**RTRAF – Uncharacterized protein, Cavia porcellus**

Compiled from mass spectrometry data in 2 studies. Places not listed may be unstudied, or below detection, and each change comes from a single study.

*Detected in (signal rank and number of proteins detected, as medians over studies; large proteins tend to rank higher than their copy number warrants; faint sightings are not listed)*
* retina  no. 600 of 6600 (1 study)
* sclera  no. 660 of 6100 (1 study)
* choroid  no. 750 of 6700 (1 study)
* cochlea  no. 700 of 1300 (1 study)